## Protein abundance in wild-type Toxoplasma gondii tachyzoites [1-326 of 2614]

Toxoplasma gondii is an apicomplexan parasite whose fast-dividing tachyzoite stage grows inside host cells. Wild-type parasites were separated from their host cells, lysed whole and analysed by label-free proteomics. They served as the reference for parasites lacking POFUT2, the enzyme that O-fucosylates the adhesin MIC2.

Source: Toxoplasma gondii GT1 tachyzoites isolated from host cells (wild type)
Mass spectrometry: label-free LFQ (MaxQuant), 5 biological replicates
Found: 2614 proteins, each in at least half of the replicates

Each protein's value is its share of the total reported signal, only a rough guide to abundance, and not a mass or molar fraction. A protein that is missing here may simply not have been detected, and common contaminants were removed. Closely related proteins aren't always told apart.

Gene	Accession	Protein	Share (%)	Found in
TGGT1_294800A	S7UIZ8	Elongation factor 1-alpha	3.3	5/5
TGGT1_233460	A0A125YG48	SAG-related sequence SRS29B	3.3	5/5
TGGT1_308090	A0A125YX85	Rhoptry protein ROP5	1.9	5/5
TGGT1_209030	A0A125YH17	Actin ACT1	1.6	5/5
TGGT1_273760	A0A125YP12	Heat shock protein HSP70	1.4	5/5
TGGT1_288650	S7VY87	Dense granule protein GRA12	1.2	5/5
TGGT1_203310	A0A125YVB8	Dense granule protein GRA7	1.2	5/5
TGGT1_311720	A0A125YJG4	Chaperonin protein BiP	1.2	5/5
TGGT1_205470	A0A125YJ59	Putative translation elongation factor 2 family protein	1.2	5/5
TGGT1_289690	S7UQ54	Glyceraldehyde-3-phosphate dehydrogenase	1.1	5/5
TGGT1_211680	A0A125YQI9	Protein disulfide-isomerase	1.1	5/5
TGGT1_232350	A0A125YWC8	L-lactate dehydrogenase	1.1	5/5
TGGT1_271050	A0A125YVU5	SAG-related sequence SRS34A	1	5/5
TGGT1_266960	A0A125YWG4	Tubulin beta chain	0.94	5/5
TGGT1_288380	A0A125YVB6	Heat shock protein HSP90	0.91	5/5
TGGT1_263090	A0A125YLJ3	14-3-3 protein	0.8	5/5
TGGT1_268850	A0A125YLV4	phosphopyruvate hydratase	0.79	5/5
TGGT1_236040	A0A125YGE5	Fructose-bisphosphate aldolase	0.79	5/5
TGGT1_300200	A0A125YP80	Histone H2A	0.77	5/5
TGGT1_244560	S7VTT7	Putative heat shock protein 90	0.77	5/5
TGGT1_316400B	S7UL74	Tubulin alpha chain	0.74	5/5
TGGT1_270250	A0A125YRV6	Dense granule protein GRA1	0.7	5/5
TGGT1_250770	A0A125YLG0	RNA helicase	0.66	5/5
TGGT1_235470	S7W634	Myosin A	0.61	5/5
TGGT1_227280	A0A125YJQ7	Dense granule protein GRA3	0.56	5/5
TGGT1_231640	A0A125YFV6	Alveolin domain containing intermediate filament IMC1	0.52	5/5
TGGT1_220400	A0A125YJR5	Actin depolymerizing factor ADF	0.5	5/5
TGGT1_226960	A0A125YKV5	Pyrophosphate--fructose 6-phosphate 1-phosphotransferase	0.46	5/5
TGGT1_270510	S7WKJ0	asparagine--tRNA ligase	0.43	5/5
TGGT1_305160	A0A125YHE1	Histone H2B	0.43	5/5
TGGT1_261250	S7UYT4	Histone H2A	0.41	5/5
TGGT1_227620	S7UXS8	Dense granule protein GRA2	0.4	5/5
TGGT1_277270	S7UGK0	NTPase II	0.39	5/5
TGGT1_204050	S7UVC6	subtilisin	0.39	5/5
TGGT1_256760	A0A125YPV3	Pyruvate kinase	0.38	5/5
TGGT1_288360	A0A125YPX8	Tryptophan--tRNA ligase, cytoplasmic	0.38	5/5
TGGT1_214080	A0A125YQJ5	Toxofilin	0.38	5/5
TGGT1_309590	S7W7R3	Rhoptry protein ROP1	0.36	5/5
TGGT1_312630	S7W1P0	Putative anonymous antigen-1	0.34	5/5
TGGT1_293870	A0A125YIY2	Thioredoxin	0.34	5/5
TGGT1_216880	A0A125YYR8	Guanine nucleotide-binding protein	0.33	5/5
TGGT1_261950	A0A125YYY4	ATP synthase subunit beta	0.33	5/5
TGGT1_262620	A0A125YHM1	RNA recognition motif-containing protein	0.33	5/5
TGGT1_216860	A0A125YNR1	RNA helicase	0.32	5/5
TGGT1_221210	A0A125YG57	Peptidyl-prolyl cis-trans isomerase	0.32	5/5
TGGT1_219320	S7V1S3	acid phosphatase	0.32	5/5
TGGT1_309120	A0A125YTR1	Ribosomal protein RPL4	0.32	5/5
TGGT1_318230	S7VZ21	Phosphoglycerate kinase	0.31	5/5
TGGT1_363030	A0A125YM50	Rhoptry protein ROP8	0.3	5/5
TGGT1_239260	A0A125YHU3	Histone H4	0.3	5/5
TGGT1_205700	A0A125YTE9	peptidylprolyl isomerase	0.28	5/5
TGGT1_218410	A0A125YFP0	60S acidic ribosomal protein P0	0.28	5/5
TGGT1_231850	A0A125YZ63	Serine-threonine phosophatase 2C (PP2C)	0.27	5/5
TGGT1_209950	A0A125YJX1	Putative thioredoxin	0.26	5/5
TGGT1_219850	S7V2A6	proline--tRNA ligase	0.26	5/5
TGGT1_266060	A0A125YJG1	Small ribosomal subunit protein uS2	0.26	5/5
TGGT1_251810	A0A125YIS3	Eukaryotic translation initiation factor 5A	0.26	5/5
TGGT1_217890	A0A125YNG7	Putative alkyl hydroperoxide reductase/ Thiol specific antioxidant/ Mal allergen	0.25	5/5
TGGT1_410360	S7ULN4	Putative transmembrane protein	0.25	5/5
TGGT1_316310	A0A125YQN9	Superoxide dismutase	0.25	5/5
TGGT1_247550	A0A125YNH1	Heat shock protein HSP60	0.25	5/5
TGGT1_219540	S7WHV1	Alanine--tRNA ligase	0.25	5/5
TGGT1_295110	A0A125YJ16	Rhoptry protein ROP7	0.25	5/5
TGGT1_229480	S7V2K1	Putative calcium binding protein	0.25	5/5
TGGT1_321500	A0A125YP61	RNA recognition motif-containing protein	0.25	5/5
TGGT1_232710	A0A125YZM8	Small ribosomal subunit protein eS1	0.25	5/5
TGGT1_251780	S7V012	Heat shock protein	0.24	5/5
TGGT1_301440	S7UHK8	non-specific serine/threonine protein kinase	0.24	5/5
TGGT1_207440	A0A125YYJ0	Ribosomal protein RPS4	0.24	5/5
TGGT1_324600	S7V3T7	Heat shock protein	0.24	5/5
TGGT1_273090	A0A125YX44	Cell division protein CDC48CY	0.24	5/5
TGGT1_231630	A0A125YPY9	Alveolin domain containing intermediate filament IMC4	0.23	5/5
TGGT1_249390	S7W941	Glutamate/leucine/phenylalanine/valine dehydrogenase family protein	0.23	5/5
TGGT1_245460	S7WHE0	40S ribosomal protein S8	0.23	5/5
TGGT1_308840	S7W107	SAG-related sequence SRS51	0.23	5/5
TGGT1_410370	S7VU98	Putative transmembrane protein	0.22	5/5
TGGT1_293690	S7UIQ6	Profilin	0.22	5/5
TGGT1_248340	S7V0L0	GTP-binding nuclear protein	0.22	5/5
TGGT1_239100	A0A125YZ18	40S ribosomal protein S7	0.22	5/5
TGGT1_300140	A0A125YG44	Putative elongation factor 1-gamma	0.22	5/5
TGGT1_232410	A0A125YMM2	PDI family protein	0.21	5/5
TGGT1_201780	A0A125YK19	Microneme protein MIC2	0.21	5/5
TGGT1_263300	A0A125YUJ9	Eukaryotic porin protein	0.21	5/5
TGGT1_232250	S7V3B9	Catalase	0.21	5/5
TGGT1_225050	S7UW44	Adenosylhomocysteinase	0.21	5/5
TGGT1_262670	A0A125YSP4	60S ribosomal protein L18a	0.21	5/5
TGGT1_210690	A0A125YZ10	40S ribosomal protein S6	0.21	5/5
TGGT1_255260	S7WI53	Apical membrane antigen AMA1	0.21	5/5
TGGT1_249180	A0A125YXY2	Bifunctional dihydrofolate reductase-thymidylate synthase	0.2	5/5
TGGT1_291890	S7VXI3	Microneme protein MIC1	0.2	5/5
TGGT1_291960	S7UNX9	Rhoptry kinase family protein ROP40 (Incomplete catalytic triad)	0.2	5/5
TGGT1_290670	S7UP88	Leucyl aminopeptidase LAP	0.2	5/5
TGGT1_223920	S7UWM8	Rhoptry neck protein RON3	0.2	5/5
TGGT1_216670	S7VUJ0	FUSE-binding protein 2 / KH-type splicing regulatory protein	0.2	5/5
TGGT1_257680	A0A125YYD3	Calmodulin	0.19	5/5
TGGT1_311470	S7W8Q7	Rhoptry neck protein RON5	0.19	5/5
TGGT1_249900	A0A125YLS5	ADP/ATP translocase	0.19	5/5
TGGT1_234380	S7UVT9	Uncharacterized protein	0.19	5/5
TGGT1_320050	A0A125YYH7	Ribosomal protein RPL5	0.19	5/5
TGGT1_292130	A0A125YU05	Ribosomal protein RPL13A	0.19	5/5
TGGT1_225080	A0A125YQT9	Ribosomal protein RPS18	0.19	5/5
TGGT1_228170	S7UX86	Inner membrane complex protein IMC2A	0.19	5/5
TGGT1_310640	A0A125YRW3	Phosphorylase family protein	0.19	5/5
TGGT1_227360	A0A125YQV1	Ribosomal protein RPL3	0.19	5/5
TGGT1_297060	S7UKZ1	Phosphoglycerate mutase	0.19	5/5
TGGT1_309810	A0A125YFT3	Ribosomal protein RPP2	0.19	5/5
TGGT1_270380	S7V498	Ribosomal protein RPS13	0.18	5/5
TGGT1_313390	S7UT72	Ribosomal protein RPL6	0.18	5/5
TGGT1_286450	A0A125YQQ2	Dense granule protein GRA5	0.18	5/5
TGGT1_253430	A0A125YQ67	asparagine synthase (glutamine-hydrolyzing)	0.18	5/5
TGGT1_266640	S7UHB7	Acetyl-coenzyme A synthetase	0.18	5/5
TGGT1_261570	A0A125YW74	60S ribosomal protein L7a	0.17	5/5
TGGT1_306060	A0A125YNG1	Rhoptry neck protein RON8	0.17	5/5
TGGT1_275650	A0A125YZ25	Uncharacterized protein	0.17	5/5
TGGT1_204020	A0A125YV56	Ribosomal protein RPL8	0.17	5/5
TGGT1_290950	A0A125YSB0	Clathrin heavy chain	0.17	5/5
TGGT1_219310	S7V1R0	DnaK family protein	0.17	5/5
TGGT1_217460	S7V1H6	glutamine--tRNA ligase	0.17	5/5
TGGT1_319560	S7VSV0	Microneme protein MIC3	0.17	5/5
TGGT1_263700	S7W6D1	Ribosomal protein RPS14	0.17	5/5
TGGT1_308020	A0A125YU72	SAG-related sequence SRS57	0.17	5/5
TGGT1_226410	S7UX25	EF-1 guanine nucleotide exchange domain-containing protein	0.17	5/5
TGGT1_314810	A0A125YUF5	Ribosomal protein RPL7	0.16	5/5
TGGT1_214940	A0A125YM06	MIC2-associated protein M2AP	0.16	5/5
TGGT1_309210	S7W128	Putative peroxiredoxin 6	0.16	5/5
TGGT1_250710	A0A125YLT8	Microneme protein MIC10	0.16	5/5
TGGT1_300100	S7UGV9	Rhoptry neck protein RON2	0.16	5/5
TGGT1_286580	S7UP07	Serine aminopeptidase S33 domain-containing protein	0.16	5/5
TGGT1_249270	S7V0F2	protein disulfide-isomerase	0.15	5/5
TGGT1_251690	S7WG10	serine--tRNA ligase	0.15	5/5
TGGT1_207840	A0A125YWE7	Ribosomal protein RPS17	0.15	5/5
TGGT1_205250	A0A125YQA8	Rhoptry protein ROP18	0.15	5/5
TGGT1_201680	S7WB14	Putative eukaryotic initiation factor-3 subunit 10	0.15	5/5
TGGT1_232300	S7V3B5	40S ribosomal protein S3	0.15	5/5
TGGT1_263050	S7UXX9	60S ribosomal protein L13	0.15	5/5
TGGT1_229010	S7WIC1	Rhoptry neck protein RON4	0.15	5/5
TGGT1_320600	S7VSL4	Cold-shock DNA-binding domain-containing protein	0.15	5/5
TGGT1_226250	A0A125YSI6	RNA helicase	0.15	5/5
TGGT1_289650	A0A125YIU7	phosphoenolpyruvate carboxykinase (ATP)	0.15	5/5
TGGT1_294200	A0A125YWK6	Glucose-6-phosphate 1-dehydrogenase	0.15	5/5
TGGT1_263040	S7UY71	Ribosomal protein RPS16	0.14	5/5
TGGT1_226730	S7UWQ3	aconitate hydratase	0.14	5/5
TGGT1_277080	S7W847	Microneme protein MIC5	0.14	5/5
TGGT1_318430	S7UKG5	L-lactate dehydrogenase	0.14	5/5
TGGT1_238050	S7URW3	Nuclease and tudor domain-containing protein	0.14	5/5
TGGT1_292080	S7UPR1	leucine--tRNA ligase	0.14	5/5
TGGT1_305520	A0A125YUG2	Small ribosomal subunit protein uS5	0.14	5/5
TGGT1_208030	A0A125YP10	Microneme protein MIC4	0.14	5/5
TGGT1_295350	A0A125YXT7	Nucleoside diphosphate kinase	0.14	5/5
TGGT1_294620	A0A125YXE7	Eukaryotic translation initiation factor 3 subunit C	0.14	5/5
MAG1	S7V482	MAG1 protein	0.14	5/5
TGGT1_248480	A0A125YWF5	Ribosomal protein RPS9	0.14	5/5
TGGT1_243730	S7UG40	Rhoptry protein ROP9	0.14	5/5
TGGT1_310670	S7UT34	Alpha-1,4 glucan phosphorylase	0.13	5/5
TGGT1_288720	A0A125YSQ3	Ribosomal protein RPL10	0.13	5/5
TGGT1_242070	A0A125YLM5	cAMP-dependent protein kinase regulatory subunit	0.13	5/5
TGGT1_204530	A0A125YJF7	Microneme protein MIC11	0.13	5/5
TGGT1_247520	S7V1J0	Transmembrane protein	0.13	5/5
TGGT1_215470	A0A125YJN6	Ribosomal protein	0.13	5/5
TGGT1_289530	A0A125YMW0	Ribosomal protein RPL19	0.13	5/5
TGGT1_300260	A0A125YPX4	threonine--tRNA ligase	0.12	5/5
TGGT1_262690	S7UYE2	Ribosomal protein RPL27	0.12	5/5
TGGT1_287500	S7UPG8	CCT-theta	0.12	5/5
TGGT1_247350	A0A125YFL3	Thioredoxin domain-containing protein	0.12	5/5
TGGT1_230210	S7WBA5	Alveolin domain containing intermediate filament IMC10	0.12	5/5
TGGT1_279390	A0A125YVJ6	Putative proliferation-associated protein 2G4	0.12	5/5
TGGT1_223050	S7UL41	Ribosomal protein RPS20	0.12	5/5
TGGT1_293180	S7VXB8	glutamate dehydrogenase (NADP(+))	0.12	5/5
TGGT1_310790	S7UTU9	Transmembrane protein	0.12	5/5
TGGT1_226830	S7UXF0	DnaK family protein	0.12	5/5
TGGT1_278990	A0A125YTR2	Putative phosphate carrier	0.12	5/5
TGGT1_238010	S7W653	Ribosomal protein RPL23A	0.12	5/5
TGGT1_205440	A0A125YIY0	T-complex protein 1 subunit gamma	0.12	5/5
TGGT1_290290	S7UQ93	E1 ubiquitin-activating enzyme	0.12	5/5
TGGT1_290660	A0A125YNP2	RNA recognition motif-containing protein	0.12	5/5
TGGT1_284560	A0A125YRM1	Ribosomal protein RPL9	0.12	5/5
TGGT1_224850	S7UWI4	Polyadenylate-binding protein	0.12	5/5
TGGT1_230940	S7V277	Uncharacterized protein	0.12	5/5
TGGT1_310030	A0A125YN73	Putative cyclase-associated protein	0.11	5/5
TGGT1_267400	A0A125YTP3	Ribosomal protein RPL32	0.11	5/5
TGGT1_247510	A0A125YGG2	fructose-bisphosphatase	0.11	5/5
TGGT1_311240	S7UT35	Putative DnaJ family chaperone	0.11	5/5
TGGT1_236210	S7W617	Putative peptidase M16 family potein	0.11	5/5
TGGT1_216000	A0A125YIN0	Alveolin domain containing intermediate filament IMC3	0.11	5/5
TGGT1_240060	S7W054	Uncharacterized protein	0.11	5/5
TGGT1_235970	A0A125YRD1	protein-synthesizing GTPase	0.11	5/5
TGGT1_315320	S7UMK1	SAG-related sequence SRS52A	0.11	5/5
TGGT1_230410	S7V2Y3	Peroxiredoxin PRX3	0.11	5/5
TGGT1_273460	A0A125YVE2	Eukaryotic translation initiation factor 3 subunit L	0.11	5/5
TGGT1_212290	S7UVX4	Ribosomal protein RPS19	0.11	5/5
TGGT1_311230	S7UU25	Transmembrane protein	0.11	5/5
TGGT1_313270	S7USI3	Uncharacterized protein	0.11	5/5
TGGT1_317720	S7UGQ9	Putative eukaryotic translation initiation factor 3 subunit 7	0.11	5/5
TGGT1_290200	S7VXT3	NAD/NADP octopine/nopaline dehydrogenase, alpha-helical domain-containing protein	0.11	5/5
TGGT1_264660	S7VP87	SAG-related sequence SRS44	0.11	5/5
TGGT1_258870A	S7UYU8	Transmembrane protein	0.11	5/5
TGGT1_313380	A0A125YKB3	Uncharacterized protein	0.11	5/5
TGGT1_236540	S7URE6	RNA recognition motif-containing protein	0.11	5/5
TGGT1_256970	S7WF08	H(+)-transporting two-sector ATPase	0.11	5/5
TGGT1_226970	A0A125YQR5	Small ribosomal subunit protein uS17	0.11	5/5
TGGT1_313140	S7W894	isocitrate dehydrogenase (NADP(+))	0.11	5/5
TGGT1_221620	A0A125YYZ4	Tubulin beta chain	0.1	5/5
TGGT1_214790	A0A125YXQ6	Glycoprotein	0.1	5/5
TGGT1_243800	S7VU20	Putative long-chain fatty acid CoA ligase	0.1	5/5
TGGT1_215460	S7UQS1	40S ribosomal protein S24	0.1	5/5
TGGT1_220950	S7ULI1	Mitochondrial association factor 1	0.1	5/5
TGGT1_272910	S7V3B1	T-complex protein 1 subunit delta	0.1	5/5
TGGT1_256990	S7UYX0	glycine--tRNA ligase	0.1	5/5
TGGT1_309730	S7W164	Thioredoxin reductase	0.1	5/5
TGGT1_243710	S7UFS3	CCT-beta	0.099	5/5
TGGT1_229990	A0A125YJ01	T-complex protein 1 subunit alpha	0.099	5/5
TGGT1_205558	S7W330	NAC domain-containing protein	0.098	5/5
TGGT1_242330	A0A125YNF8	Ribosomal protein RPS5	0.098	5/5
TGGT1_211030	A0A125YG58	Uncharacterized protein	0.097	5/5
TGGT1_205710	A0A125YM18	Lysine--tRNA ligase	0.097	5/5
TGGT1_204400	S7UU80	ATP synthase subunit alpha	0.096	5/5
TGGT1_222860	A0A125YS98	Eukaryotic translation initiation factor 3 subunit B	0.095	5/5
TGGT1_224350A	S7WBR7	Putative aminopeptidase N	0.095	5/5
TGGT1_232440	A0A125YMJ3	Brf1p family coiled coil protein	0.094	5/5
TGGT1_310780	S7UT91	Dense granule protein GRA4	0.094	5/5
TGGT1_248810	S7V0H2	Nuclear factor NF7	0.093	5/5
TGGT1_289300	S7VYI1	methionine--tRNA ligase	0.093	5/5
TGGT1_299050	A0A125YQZ7	Ribosomal protein RPL17	0.092	5/5
TGGT1_205340	A0A125YN62	40S ribosomal protein S12	0.092	5/5
TGGT1_299210	A0A125YWQ6	CTP synthase	0.092	5/5
TGGT1_297500	S7UKY6	T-complex protein 1 subunit eta	0.092	5/5
TGGT1_320220	S7UK06	Putative ubiquinol cytochrome c oxidoreductase	0.091	5/5
TGGT1_269190	S7WDK9	Glyceraldehyde-3-phosphate dehydrogenase GAPDH2	0.091	5/5
TGGT1_273520	A0A125YQR1	Eukaryotic translation initiation factor 3 subunit E	0.09	5/5
TGGT1_253290	S7W1N6	valine--tRNA ligase	0.09	5/5
TGGT1_265450	S7UI28	Phosphotransferase	0.09	5/5
TGGT1_310080	S7USA9	AMP-binding enzyme domain-containing protein	0.09	5/5
TGGT1_214290	A0A125YQ11	DJ-1 family protein	0.09	5/5
TGGT1_319920	S7UK76	Dihydrolipoamide acetyltransferase component of pyruvate dehydrogenase complex	0.09	5/5
TGGT1_266070	A0A125YYY2	Ribosomal protein RPL31	0.089	5/5
TGGT1_240600	S7W6R0	Putative chaperonin cpn60	0.089	5/5
TGGT1_209600	A0A125YSN2	Uncharacterized protein	0.088	5/5
TGGT1_225930	A0A125YV67	Triosephosphate isomerase	0.088	5/5
TGGT1_215980	A0A125YHJ3	Transmembrane protein	0.088	5/5
TGGT1_217680	S7V1J5	Uncharacterized protein	0.086	5/5
TGGT1_275810	A0A125YIP7	Ribosomal protein RPS10	0.086	5/5
TGGT1_251500	S7UZZ8	Eukaryotic translation initiation factor 3 subunit H	0.086	5/5
TGGT1_321680	A0A125YT80	Hyaluronan/mRNA-binding protein domain-containing protein	0.086	5/5
TGGT1_321620	A0A125YT61	Dynamin-related protein DRPB	0.085	5/5
TGGT1_280600	S7W2N3	Histidine--tRNA ligase, cytoplasmic	0.085	5/5
TGGT1_258580	S7W7J7	Rhoptry protein ROP17	0.085	5/5
TGGT1_260260	A0A125YWZ1	Ribosomal protein RPP1	0.084	5/5
TGGT1_248390	A0A125YI79	Ribosomal protein RPL26	0.084	5/5
GAP45	A0A125YXT6	GAP45 protein	0.084	5/5
TGGT1_278870	S7UZI5	Myosin F	0.084	5/5
TGGT1_261740	S7UYC6	Uncharacterized protein	0.084	5/5
TGGT1_229360	S7V2K7	transaldolase	0.083	5/5
TGGT1_249250	A0A125YPQ6	Ribosomal protein RPL35A	0.083	5/5
TGGT1_214350	A0A125YQA5	Obg-like ATPase 1	0.083	5/5
TGGT1_257380	S7UZE3	Inhibitor of cysteine protease 1	0.083	5/5
TGGT1_207620	S7VY56	Pyridine nucleotide-disulfide oxidoreductase domain-containing protein	0.082	5/5
TGGT1_202680	A0A125YN38	Putative peptidase M16, alpha subunit	0.081	5/5
TGGT1_227948	S7W5W7	Peptidase M16 inactive domain-containing protein	0.08	5/5
TGGT1_228470	A0A125YX54	Ribosomal protein L15	0.079	5/5
TGGT1_239740	A0A125YJW1	Dense granule protein GRA14	0.079	5/5
TGGT1_289600	A0A125YQI3	Heat shock protein HSP29	0.079	5/5
TGGT1_360830	S7UZG2	Nucleoside-triphosphatase	0.079	5/5
TGGT1_263180	A0A125YIS7	Myosin D	0.079	5/5
TGGT1_268200	A0A125YJ74	RNA recognition motif-containing protein	0.079	5/5
IMPDH	S7V320	Inosine-5'-monophosphate dehydrogenase	0.079	5/5
TGGT1_209910	A0A125YMF4	Histone H2B	0.078	5/5
TGGT1_221380	A0A125YMA6	Alba 1	0.078	5/5
TGGT1_269885A	S7V3X7	Rhoptry metalloprotease toxolysin TLN1	0.078	5/5
TGGT1_221470	S7UKF9	Uncharacterized protein	0.078	5/5
TGGT1_223390	S7W4M7	Putative activating signal cointegrator 1 complex subunit 3 family 1 ASCC3L1	0.078	5/5
TGGT1_229670	A0A125YRX1	Ribosomal protein RPS23	0.077	5/5
TGGT1_219800	A0A125YPJ0	Vacuolar proton pump subunit B	0.077	5/5
TGGT1_218780	S7V1C2	phosphoserine transaminase	0.077	5/5
TGGT1_311400	S7UT11	WD domain, G-beta repeat-containing protein	0.076	5/5
TGGT1_234190	S7UVS8	Serine hydroxymethyltransferase	0.076	5/5
TGGT1_239820	A0A125YMY8	D-3-phosphoglycerate dehydrogenase	0.076	5/5
TGGT1_227810	S7W5X8	Rhoptry kinase family protein ROP11 (Incomplete catalytic triad)	0.076	5/5
TGGT1_309752	A0A125YHZ3	Succinate--CoA ligase [ADP-forming] subunit beta, mitochondrial	0.076	5/5
TGGT1_290040	A0A125YP70	L-dopachrome isomerase	0.075	5/5
TGGT1_239760	A0A125YT45	Large ribosomal subunit protein eL22	0.075	5/5
TGGT1_290160	S7UPZ2	Putative sortilin	0.074	5/5
TGGT1_219750	A0A125YIF4	Putative cytochrome c	0.073	5/5
TGGT1_313410	S7W860	Proteasome 26S regulatory subunit	0.073	5/5
TGGT1_318410	A0A125YLR7	Putative TCP-1 chaperonin	0.073	5/5
TGGT1_229180	S7V226	HEAT repeat-containing protein	0.072	5/5
TGGT1_254720	A0A125YYI5	Dense granule protein GRA8	0.072	5/5
TGGT1_232280	S7WBN4	Immune mapped protein 2 N-terminal domain-containing protein	0.072	5/5
TGGT1_318310	S7VTA7	Transketolase	0.072	5/5
TGGT1_234450	S7UWC7	Ribosomal protein RPS15A	0.071	5/5
TGGT1_246130	S7V152	Serpin (Serine proteinase inhibitor) superfamily protein	0.071	5/5
TGGT1_244110	S7UG11	Nucleosome assembly protein (Nap) protein	0.071	5/5
TGGT1_230160	A0A125YR22	RRM domain-containing protein	0.071	5/5
TGGT1_288500	S7VY67	FAD Malate-dehydrogenase (MDH-FAD)	0.07	5/5
TGGT1_294670	A0A125YLN2	Eukaryotic translation initiation factor 3 subunit G	0.07	5/5
TGGT1_231970	S7WJ21	Pre-mRNA processing splicing factor PRP8	0.07	5/5
TGGT1_309820	A0A125YTH4	Ribosomal protein RPL11	0.07	5/5
TGGT1_268950	S7V5D6	HTH La-type RNA-binding domain-containing protein	0.07	5/5
TGGT1_213350	A0A125YHZ1	Ribosomal protein RPS15	0.07	5/5
TGGT1_258410	A0A125YLU9	Photosensitized INA-labeled protein PHIL1	0.069	5/5
TGGT1_263870	S7WDQ1	glutamate--tRNA ligase	0.069	5/5
TGGT1_267060	S7VPP6	Ribosomal protein RPL14	0.069	5/5
TGGT1_283850	S7UMS7	peptidylprolyl isomerase	0.069	5/5
TGGT1_244200	S7UEM2	2-oxoglutarate dehydrogenase, mitochondrial	0.069	5/5
TGGT1_245680	S7WHD1	Ribosomal protein RPL21	0.069	5/5
TGGT1_235930	A0A125YQ53	Domain K-type RNA binding proteins family protein	0.069	5/5
TGGT1_231140	S7V273	40S ribosomal protein S25	0.068	5/5
TGGT1_286120	S7W343	Prolyl endopeptidase	0.068	5/5
TGGT1_318440	S7UJM8	Helicase associated domain (Ha2) protein	0.067	5/5
TGGT1_249780	S7V0M9	Cyclic phosphodiesterase-like protein	0.067	5/5
TGGT1_269180	S7WKZ1	MIF4G domain-containing protein	0.067	5/5
TGGT1_260440	S7UYY1	Nuclear factor NF3	0.067	5/5
TGGT1_202370	A0A125YJE9	T-complex protein 1 subunit epsilon	0.066	5/5
TGGT1_249990	S7V0P7	Microtubule-binding protein	0.066	5/5
TGGT1_278830	S7UZN8	Glucose-6-phosphate 1-dehydrogenase	0.066	5/5
TGGT1_305850	A0A125YMV7	RNA recognition motif-containing protein	0.065	5/5
TGGT1_298610	S7ULJ6	GYF domain-containing protein	0.065	5/5
TGGT1_253820	A0A125YVL0	Immune mapped protein 2 N-terminal domain-containing protein	0.065	5/5
TGGT1_215430	A0A125YME6	Uncharacterized protein	0.064	5/5
TGGT1_263070	S7WDT1	non-specific serine/threonine protein kinase	0.064	5/5
TGGT1_209290	S7UIH9	Ribosomal protein RPS28	0.064	4/5
TGGT1_254440	A0A125YT48	Ribosomal protein RPL12	0.064	5/5
TGGT1_318160	S7UKE9	MSP (Major sperm protein) domain-containing protein	0.063	5/5
TGGT1_216650	S7UKW3	S15 sporozoite-expressed protein	0.063	5/5
TGGT1_289830	A0A125YIM0	Eukaryotic translation initiation factor 3 subunit I	0.063	5/5
TGGT1_315610	A0A125YNL0	Uncharacterized protein	0.063	5/5
TGGT1_213280	A0A125YZD2	SAG-related sequence SRS25	0.063	5/5

Alongside housekeeping proteins such as elongation factor 1-alpha, actin and heat shock proteins, the most abundant proteins include parasite-specific secretory and surface proteins. These are the surface antigen SRS29B (SAG1), rhoptry proteins ROP5, ROP1 and ROP8, and dense granule proteins GRA1, GRA2, GRA3, GRA7 and GRA12. Glycolytic enzymes such as GAPDH, lactate dehydrogenase, aldolase, enolase and pyruvate kinase are also prominent, consistent with the glycolytic metabolism of tachyzoites.